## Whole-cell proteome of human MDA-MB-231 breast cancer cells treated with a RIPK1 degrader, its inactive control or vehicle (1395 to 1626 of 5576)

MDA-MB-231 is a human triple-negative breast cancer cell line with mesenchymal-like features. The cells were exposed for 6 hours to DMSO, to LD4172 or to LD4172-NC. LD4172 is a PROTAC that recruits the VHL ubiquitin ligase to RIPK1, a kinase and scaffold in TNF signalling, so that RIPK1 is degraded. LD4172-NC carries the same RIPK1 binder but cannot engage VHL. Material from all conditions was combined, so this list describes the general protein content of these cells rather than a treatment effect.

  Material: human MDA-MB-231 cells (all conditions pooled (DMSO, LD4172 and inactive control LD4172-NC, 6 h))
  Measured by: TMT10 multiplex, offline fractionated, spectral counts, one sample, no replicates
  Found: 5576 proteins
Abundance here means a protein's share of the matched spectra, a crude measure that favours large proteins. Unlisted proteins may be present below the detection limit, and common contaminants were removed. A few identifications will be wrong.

Omega-amidase NIT2 (NIT2) [Q9NQR4]: 190 ppm; Tuftelin-interacting protein 11 (TFIP11) [Q9UBB9]: 190 ppm; Muscleblind-like protein 1 (MBNL1) [Q9NR56]: 190 ppm; Large ribosomal subunit protein eL18 (RPL18) [Q07020]: 190 ppm; Large ribosomal subunit protein eL15 (RPL15) [P61313]: 190 ppm; Kunitz-type protease inhibitor 2 (SPINT2) [O43291]: 190 ppm; Histone acetyltransferase type B catalytic subunit (HAT1) [O14929]: 190 ppm; Pyrroline-5-carboxylate reductase 1, mitochondrial (PYCR1) [P32322]: 190 ppm; Eukaryotic translation initiation factor 6 (EIF6) [P56537]: 190 ppm; Calcium-transporting ATPase type 2C member 1 (ATP2C1) [P98194]: 190 ppm; Sorting and assembly machinery component 50 homolog (SAMM50) [Q9Y512]: 190 ppm; Endophilin-B1 (SH3GLB1) [Q9Y371]: 190 ppm; A-kinase anchor protein 8-like (AKAP8L) [Q9ULX6]: 190 ppm; Formin-binding protein 1 (FNBP1) [Q96RU3]: 190 ppm; E3 ubiquitin-protein ligase TRIM56 (TRIM56) [Q9BRZ2]: 190 ppm; 5'-3' exoribonuclease 2 (XRN2) [Q9H0D6]: 190 ppm; Peptidyl-prolyl cis-trans isomerase FKBP8 (FKBP8) [Q14318]: 190 ppm; Ataxin-10 (ATXN10) [Q9UBB4]: 190 ppm; Uncharacterized protein C6orf132 (C6orf132) [Q5T0Z8]: 190 ppm; Terminal uridylyltransferase 7 (TUT7) [Q5VYS8]: 190 ppm; Zinc finger MYM-type protein 4 (ZMYM4) [Q5VZL5]: 190 ppm; Heterogeneous nuclear ribonucleoprotein Q (SYNCRIP) [O60506]: 190 ppm; Plastin-1 (PLS1) [Q14651]: 190 ppm.
Heterogeneous nuclear ribonucleoprotein D-like (HNRNPDL) [O14979]: 190 ppm; S-adenosylhomocysteine hydrolase-like protein 1 (AHCYL1) [O43865]: 190 ppm; Importin-13 (IPO13) [O94829]: 190 ppm; Sodium/potassium-transporting ATPase subunit beta-1 (ATP1B1) [P05026]: 190 ppm; Protein kinase C alpha type (PRKCA) [P17252]: 190 ppm; Cytochrome b-c1 complex subunit 2, mitochondrial (UQCRC2) [P22695]: 190 ppm; Sepiapterin reductase (SPR) [P35270]: 190 ppm; Eukaryotic translation initiation factor 5 (EIF5) [P55010]: 190 ppm; Parafibromin (CDC73) [Q6P1J9]: 190 ppm; DnaJ homolog subfamily C member 11 (DNAJC11) [Q9NVH1]: 190 ppm; Protein WWC3 (WWC3) [Q9ULE0]: 190 ppm; RNA polymerase-associated protein CTR9 homolog (CTR9) [Q6PD62]: 190 ppm; E3 ubiquitin-protein ligase MIB1 (MIB1) [Q86YT6]: 190 ppm; RNA-binding protein 12B (RBM12B) [Q8IXT5]: 190 ppm; DIS3-like exonuclease 2 (DIS3L2) [Q8IYB7]: 190 ppm; Cysteine-rich motor neuron 1 protein (CRIM1) [Q9NZV1]: 190 ppm; Pre-mRNA-splicing factor ATP-dependent RNA helicase PRP16 (DHX38) [Q92620]: 190 ppm; BOS complex subunit NCLN (NCLN) [Q969V3]: 190 ppm; Kinesin-like protein KIF15 (KIF15) [Q9NS87]: 190 ppm; Phenylalanine--tRNA ligase beta subunit (FARSB) [Q9NSD9]: 190 ppm; Switch-associated protein 70 (SWAP70) [Q9UH65]: 190 ppm; Probable E3 ubiquitin-protein ligase HECTD4 (HECTD4) [Q9Y4D8]: 190 ppm; BTB/POZ domain-containing protein KCTD3 (KCTD3) [Q9Y597]: 190 ppm.
Cell growth-regulating nucleolar protein (LYAR) [Q9NX58]: 190 ppm; Protein Shroom3 (SHROOM3) [Q8TF72]: 190 ppm; C-type mannose receptor 2 (MRC2) [Q9UBG0]: 190 ppm; Tuftelin (TUFT1) [Q9NNX1]: 190 ppm; Transducin-like enhancer protein 3 (TLE3) [Q04726]: 190 ppm; Zinc finger CCCH domain-containing protein 14 (ZC3H14) [Q6PJT7]: 190 ppm; Integrator complex assembly factor BRAT1 (BRAT1) [Q6PJG6]: 190 ppm; Coiled-coil and C2 domain-containing protein 1B (CC2D1B) [Q5T0F9]: 190 ppm; Cullin-7 (CUL7) [Q14999]: 190 ppm; Caprin-1 (CAPRIN1) [Q14444]: 190 ppm; Tubulin--tyrosine ligase-like protein 12 (TTLL12) [Q14166]: 190 ppm; Scaffold protein ILK (ILK) [Q13418]: 190 ppm; Mitochondrial-processing peptidase subunit alpha (PMPCA) [Q10713]: 190 ppm; Heat shock 70 kDa protein 14 (HSPA14) [Q0VDF9]: 190 ppm; Phosphorylated adapter RNA export protein (PHAX) [Q9H814]: 190 ppm; Conserved oligomeric Golgi complex subunit 7 (COG7) [P83436]: 190 ppm; TBC1 domain family member 2A (TBC1D2) [Q9BYX2]: 190 ppm; Cytochrome b-c1 complex subunit 1, mitochondrial (UQCRC1) [P31930]: 190 ppm; Tyrosine-protein kinase receptor UFO (AXL) [P30530]: 190 ppm; Signal recognition particle receptor subunit alpha (SRPRA) [P08240]: 190 ppm; Serine/threonine-protein kinase OSR1 (OXSR1) [O95747]: 190 ppm; Protein phosphatase 1B (PPM1B) [O75688]: 190 ppm; AP-1 complex subunit gamma-1 (AP1G1) [O43747]: 190 ppm.
U2 snRNP-associated SURP motif-containing protein (U2SURP) [O15042]: 190 ppm; RNA-binding protein FXR1 (FXR1) [P51114]: 190 ppm; Pleckstrin homology domain-containing family A member 7 (PLEKHA7) [Q6IQ23]: 190 ppm; Dipeptidyl peptidase 9 (DPP9) [Q86TI2]: 190 ppm; Protein CIP2A (CIP2A) [Q8TCG1]: 190 ppm; Histone-lysine N-methyltransferase EHMT2 (EHMT2) [Q96KQ7]: 190 ppm; Protein TANC1 (TANC1) [Q9C0D5]: 190 ppm; Nucleolar protein 6 (NOL6) [Q9H6R4]: 190 ppm; Serine/arginine-rich splicing factor 4 (SRSF4) [Q08170]: 190 ppm; Serine/threonine-protein kinase TAO1 (TAOK1) [Q7L7X3]: 190 ppm; Myelin basic protein (MBP) [P02686]: 190 ppm; Small ribosomal subunit protein uS15 (RPS13) [P62277]: 190 ppm; Mitochondrial import inner membrane translocase subunit TIM50 (TIMM50) [Q3ZCQ8]: 190 ppm; Protein TFG (TFG) [Q92734]: 190 ppm; Pre-mRNA-processing factor 19 (PRPF19) [Q9UMS4]: 190 ppm; Small nuclear ribonucleoprotein F (SNRPF) [P62306]: 190 ppm; RNA-binding protein 10 (RBM10) [P98175]: 190 ppm; Striatin (STRN) [O43815]: 190 ppm; RNA helicase aquarius (AQR) [O60306]: 190 ppm; Mitogen-activated protein kinase kinase kinase kinase 4 (MAP4K4) [O95819]: 190 ppm; Replication factor C subunit 1 (RFC1) [P35251]: 190 ppm; Transcriptional repressor NF-X1 (NFX1) [Q12986]: 190 ppm; Alanine--tRNA ligase, mitochondrial (AARS2) [Q5JTZ9]: 190 ppm.
RNA-binding protein 7 (RBM7) [Q9Y580]: 190 ppm; Hsp70-binding protein 1 (HSPBP1) [Q9NZL4]: 190 ppm; Phosphatidylinositol-3-phosphatase SAC1 (SACM1L) [Q9NTJ5]: 190 ppm; Golgi-associated PDZ and coiled-coil motif-containing protein (GOPC) [Q9HD26]: 190 ppm; E3 ubiquitin-protein ligase SMURF2 (SMURF2) [Q9HAU4]: 190 ppm; Leucine-rich repeat-containing protein 40 (LRRC40) [Q9H9A6]: 190 ppm; Tax1-binding protein 1 (TAX1BP1) [Q86VP1]: 190 ppm; Rho GTPase-activating protein 1 (ARHGAP1) [Q07960]: 190 ppm; Nucleolar protein 58 (NOP58) [Q9Y2X3]: 190 ppm; Bridge-like lipid transfer protein family member 3A (BLTP3A) [Q6BDS2]: 190 ppm; Platelet-activating factor acetylhydrolase IB subunit beta (PAFAH1B1) [P43034]: 190 ppm; Acylamino-acid-releasing enzyme (APEH) [P13798]: 190 ppm; Autophagy-related protein 16-1 (ATG16L1) [Q676U5]: 190 ppm; Small ribosomal subunit protein mS26 (MRPS26) [Q9BYN8]: 190 ppm; Splicing factor 3A subunit 3 (SF3A3) [Q12874]: 190 ppm; ATP-binding cassette sub-family D member 3 (ABCD3) [P28288]: 190 ppm; La-related protein 4 (LARP4) [Q71RC2]: 190 ppm; Peptidylprolyl isomerase domain and WD repeat-containing protein 1 (PPWD1) [Q96BP3]: 190 ppm; Nuclear pore complex protein Nup88 (NUP88) [Q99567]: 190 ppm; Apoptosis inhibitor 5 (API5) [Q9BZZ5]: 190 ppm; Inorganic pyrophosphatase 2, mitochondrial (PPA2) [Q9H2U2]: 190 ppm; Sequestosome-1 (SQSTM1) [Q13501]: 170 ppm; Hydroxyacylglutathione hydrolase, mitochondrial (HAGH) [Q16775]: 170 ppm.
Nucleus accumbens-associated protein 1 (NACC1) [Q96RE7]: 170 ppm; Uridine-cytidine kinase 2 (UCK2) [Q9BZX2]: 170 ppm; Neuroplastin (NPTN) [Q9Y639]: 170 ppm; Integrator complex subunit 1 (INTS1) [Q8N201]: 170 ppm; DnaJ homolog subfamily B member 12 (DNAJB12) [Q9NXW2]: 170 ppm; Transmembrane 9 superfamily member 3 (TM9SF3) [Q9HD45]: 170 ppm; Sideroflexin-3 (SFXN3) [Q9BWM7]: 170 ppm; Hydroxysteroid dehydrogenase-like protein 2 (HSDL2) [Q6YN16]: 170 ppm; Mitogen-activated protein kinase 14 (MAPK14) [Q16539]: 170 ppm; Serine/threonine-protein phosphatase 2A 65 kDa regulatory subunit A beta isoform (PPP2R1B) [P30154]: 170 ppm; Enhancer of rudimentary homolog (ERH) [P84090]: 170 ppm; Ras-related protein R-Ras (RRAS) [P10301]: 170 ppm; Tubulin beta-4B chain (TUBB4B) [P68371]: 170 ppm; DnaJ homolog subfamily B member 6 (DNAJB6) [O75190]: 170 ppm; Large ribosomal subunit protein uL24 (RPL26/RPL26L1) [P61254]: 170 ppm; Dynein light chain 2, cytoplasmic (DYNLL2) [Q96FJ2]: 170 ppm; Putative hydrolase DDAH2 (DDAH2) [O95865]: 170 ppm; Thymidylate synthase (TYMS) [P04818]: 170 ppm; Lipoamide acyltransferase component of branched-chain alpha-keto acid dehydrogenase complex, mitochondrial (DBT) [P11182]: 170 ppm; Stromal interaction molecule 1 (STIM1) [Q13586]: 170 ppm; Flap endonuclease 1 (FEN1) [P39748]: 170 ppm; Small ribosomal subunit protein eS6 (RPS6) [P62753]: 170 ppm; Peptidyl-prolyl cis-trans isomerase FKBP1A (FKBP1A) [P62942]: 170 ppm.
Small ribosomal subunit protein uS12 (RPS23) [P62266]: 170 ppm; HLA class I histocompatibility antigen, C alpha chain (HLA-C) [P10321]: 170 ppm; Ras GTPase-activating protein-binding protein 1 (G3BP1) [Q13283]: 170 ppm; Small ribosomal subunit protein mS22 (MRPS22) [P82650]: 170 ppm; 26S proteasome non-ATPase regulatory subunit 9 (PSMD9) [O00233]: 170 ppm; Delta-aminolevulinic acid dehydratase (ALAD) [P13716]: 170 ppm; Aldehyde dehydrogenase family 16 member A1 (ALDH16A1) [Q8IZ83]: 170 ppm; Cleavage and polyadenylation specificity factor subunit 6 (CPSF6) [Q16630]: 170 ppm; Thyroid receptor-interacting protein 6 (TRIP6) [Q15654]: 170 ppm; E3 ubiquitin/ISG15 ligase TRIM25 (TRIM25) [Q14258]: 170 ppm; Translation initiation factor eIF2B subunit alpha (EIF2B1) [Q14232]: 170 ppm; Peptidyl-prolyl cis-trans isomerase FKBP5 (FKBP5) [Q13451]: 170 ppm; Integrin alpha-1 (ITGA1) [P56199]: 170 ppm; Replication factor C subunit 5 (RFC5) [P40937]: 170 ppm; Alpha-2-macroglobulin receptor-associated protein (LRPAP1) [P30533]: 170 ppm; Isovaleryl-CoA dehydrogenase, mitochondrial (IVD) [P26440]: 170 ppm; Protein-L-isoaspartate(D-aspartate) O-methyltransferase (PCMT1) [P22061]: 170 ppm; Tyrosine-protein kinase Yes (YES1) [P07947]: 170 ppm; Serine/threonine-protein kinase PAK 4 (PAK4) [O96013]: 170 ppm; Bifunctional 3'-phosphoadenosine 5'-phosphosulfate synthase 2 (PAPSS2) [O95340]: 170 ppm; Mitotic checkpoint protein BUB3 (BUB3) [O43684]: 170 ppm; Exportin-T (XPOT) [O43592]: 170 ppm; Membrane-associated progesterone receptor component 2 (PGRMC2) [O15173]: 170 ppm.
Sorting nexin-1 (SNX1) [Q13596]: 170 ppm; Twinfilin-2 (TWF2) [Q6IBS0]: 170 ppm; Leucine-rich repeat-containing protein 47 (LRRC47) [Q8N1G4]: 170 ppm; Beta-2-syntrophin (SNTB2) [Q13425]: 170 ppm; ERO1-like protein alpha (ERO1A) [Q96HE7]: 170 ppm; CCHC-type zinc finger nucleic acid binding protein (CNBP) [P62633]: 170 ppm; Hsc70-interacting protein (ST13) [P50502]: 170 ppm; Transcription elongation factor A protein 3 (TCEA3) [O75764]: 170 ppm; DnaJ homolog subfamily B member 4 (DNAJB4) [Q9UDY4]: 170 ppm; Flavin reductase (NADPH) (BLVRB) [P30043]: 170 ppm; CD151 antigen (CD151) [P48509]: 170 ppm; Rho GDP-dissociation inhibitor 1 (ARHGDIA) [P52565]: 170 ppm; Urokinase plasminogen activator surface receptor (PLAUR) [Q03405]: 170 ppm; Heterogeneous nuclear ribonucleoprotein A0 (HNRNPA0) [Q13151]: 170 ppm; Delta(14)-sterol reductase LBR (LBR) [Q14739]: 170 ppm; Phenylalanine--tRNA ligase alpha subunit (FARSA) [Q9Y285]: 170 ppm; RuvB-like 1 (RUVBL1) [Q9Y265]: 170 ppm; Translation initiation factor eIF2B subunit delta (EIF2B4) [Q9UI10]: 170 ppm; Nuclear RNA export factor 1 (NXF1) [Q9UBU9]: 170 ppm; DNA-directed RNA polymerase I subunit RPA49 (POLR1E) [Q9GZS1]: 170 ppm; Transmembrane protein 43 (TMEM43) [Q9BTV4]: 170 ppm; RNA-binding protein 4B (RBM4B) [Q9BQ04]: 170 ppm; GrpE protein homolog 1, mitochondrial (GRPEL1) [Q9HAV7]: 170 ppm.
Beta/gamma crystallin domain-containing protein 1 (CRYBG1) [Q9Y4K1]: 170 ppm; Suppressor of SWI4 1 homolog (PPAN) [Q9NQ55]: 170 ppm; Neurabin-2 (PPP1R9B) [Q96SB3]: 170 ppm; tRNA (guanine(37)-N(1))-methyltransferase (TRMT5) [Q32P41]: 170 ppm; DDB1- and CUL4-associated factor 6 (DCAF6) [Q58WW2]: 170 ppm; E3 ubiquitin-protein ligase HECTD3 (HECTD3) [Q5T447]: 170 ppm; Calmodulin-regulated spectrin-associated protein 1 (CAMSAP1) [Q5T5Y3]: 170 ppm; Lysine-specific demethylase 3B (KDM3B) [Q7LBC6]: 170 ppm; Elongation factor-like GTPase 1 (EFL1) [Q7Z2Z2]: 170 ppm; Protein KIBRA (WWC1) [Q8IX03]: 170 ppm; Misshapen-like kinase 1 (MINK1) [Q8N4C8]: 170 ppm; ADP-ribosylation factor GTPase-activating protein 3 (ARFGAP3) [Q9NP61]: 170 ppm; Sorting nexin-27 (SNX27) [Q96L92]: 170 ppm; Protein arginine N-methyltransferase 1 (PRMT1) [Q99873]: 170 ppm; Transmembrane 9 superfamily member 4 (TM9SF4) [Q92544]: 170 ppm; ATP-binding cassette sub-family E member 1 (ABCE1) [P61221]: 170 ppm; Cell surface glycoprotein MUC18 (MCAM) [P43121]: 170 ppm; Guanine nucleotide-binding protein-like 1 (GNL1) [P36915]: 170 ppm; Lon protease homolog, mitochondrial (LONP1) [P36776]: 170 ppm; Alpha-adducin (ADD1) [P35611]: 170 ppm; Guanylate-binding protein 1 (GBP1) [P32455]: 170 ppm; Heme oxygenase 2 (HMOX2) [P30519]: 170 ppm; CCN family member 2 (CCN2) [P29279]: 170 ppm.
Trifunctional enzyme subunit beta, mitochondrial (HADHB) [P55084]: 170 ppm; Choline-phosphate cytidylyltransferase A (PCYT1A) [P49585]: 170 ppm; Methionine--tRNA ligase, mitochondrial (MARS2) [Q96GW9]: 170 ppm; Collagen alpha-1(VII) chain (COL7A1) [Q02388]: 170 ppm; WASH complex subunit 4 (WASHC4) [Q2M389]: 170 ppm; Epidermal growth factor receptor substrate 15-like 1 (EPS15L1) [Q9UBC2]: 170 ppm; Serine/threonine-protein kinase N1 (PKN1) [Q16512]: 170 ppm; Protein disulfide-isomerase A5 (PDIA5) [Q14554]: 170 ppm; Delta(3,5)-Delta(2,4)-dienoyl-CoA isomerase, mitochondrial (ECH1) [Q13011]: 170 ppm; Antigen peptide transporter 1 (TAP1) [Q03518]: 170 ppm; Mitochondrial 2-oxoglutarate/malate carrier protein (SLC25A11) [Q02978]: 170 ppm; Transcription initiation factor IIB (GTF2B) [Q00403]: 170 ppm; Immunoglobulin-binding protein 1 (IGBP1) [P78318]: 170 ppm; Nuclear receptor coactivator 5 (NCOA5) [Q9HCD5]: 170 ppm; Guanine nucleotide-binding protein-like 3-like protein (GNL3L) [Q9NVN8]: 170 ppm; Endoplasmic reticulum aminopeptidase 1 (ERAP1) [Q9NZ08]: 170 ppm; Alpha-aminoadipic semialdehyde synthase, mitochondrial (AASS) [Q9UDR5]: 170 ppm; Neuroguidin (NGDN) [Q8NEJ9]: 170 ppm; Coiled-coil domain-containing protein 9 (CCDC9) [Q9Y3X0]: 170 ppm; DDB1- and CUL4-associated factor 1 (DCAF1) [Q9Y4B6]: 170 ppm; Mitochondrial inner membrane m-AAA protease component AFG3L2 (AFG3L2) [Q9Y4W6]: 170 ppm; NF-kappa-B essential modulator (IKBKG) [Q9Y6K9]: 170 ppm; Tetratricopeptide repeat protein 38 (TTC38) [Q5R3I4]: 170 ppm.
Queuosine 5'-phosphate N-glycosylase/hydrolase (QNG1) [Q5T6V5]: 170 ppm; Centrosomal protein of 97 kDa (CEP97) [Q8IW35]: 170 ppm.